## Phage infection protein, putative (SAOUHSC_02978), Staphylococcus aureus [Q2G221]

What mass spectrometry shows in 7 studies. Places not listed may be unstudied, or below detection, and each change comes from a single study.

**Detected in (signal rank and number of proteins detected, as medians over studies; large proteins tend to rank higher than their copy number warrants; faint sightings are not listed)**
- cultured cells  no. 510 of 1500 (6 studies, 240 to 970)

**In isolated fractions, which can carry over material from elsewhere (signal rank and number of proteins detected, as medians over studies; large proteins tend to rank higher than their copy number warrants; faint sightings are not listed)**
- cultured cells, cell surface  no. 38 of 750 (1 study)
- cultured cells, culture medium  no. 140 of 580 (1 study)

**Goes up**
- sorafenib (1.5 µM) vs DMSO — culture supernatant of Staphylococcus aureus NCTC 8325 cells — 3.1x (n=4)
- monensin-resistant mutant 4 vs susceptible parent strain — Staphylococcus aureus USA300 JE2 strains grown in Mueller-Hinton broth — 1.4x (n=2)
- TiO2 nanotube surface vs plain 3D-printed titanium surface — Staphylococcus aureus NCTC 8325 bacteria adhered to 3D-printed Ti-6Al-4V ELI surfaces for 8 h — 2.6x (n=3)

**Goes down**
- sorafenib-resistant isolate (1st) vs wild type — Staphylococcus aureus NCTC 8325 cells grown in B medium — 1.8x (n=4)
- sorafenib-resistant isolate (2nd) vs wild type — Staphylococcus aureus NCTC 8325 cells grown in B medium — 1.8x (n=4)
- sorafenib-resistant isolate (3rd) vs wild type — Staphylococcus aureus NCTC 8325 cells grown in B medium — 1.7x (n=4)